## Gallus gallus INTS10, Integrator complex subunit 10

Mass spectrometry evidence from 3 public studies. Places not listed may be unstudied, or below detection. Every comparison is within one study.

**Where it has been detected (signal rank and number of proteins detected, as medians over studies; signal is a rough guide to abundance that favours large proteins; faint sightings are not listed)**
  chondrogenic micromass culture; no. 1900 of 5900 (1 study)
  DT40 cells; no. 2700 of 5100 (2 studies, 2700 to 2800)

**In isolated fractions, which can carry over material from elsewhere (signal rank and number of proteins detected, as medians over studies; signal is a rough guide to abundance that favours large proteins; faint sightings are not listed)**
  DT40 cells, chromatin; no. 1500 of 5700 (1 study)

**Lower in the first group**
  chondrogenic micromass cultures from chicken embryonic limb bud chondroprogenitor cells; day 15 vs day 1 of chondrogenic culture: 1.5× (n=3)
  chondrogenic micromass cultures from chicken embryonic limb bud chondroprogenitor cells; day 6 vs day 1 of chondrogenic culture: 2.1× (n=3)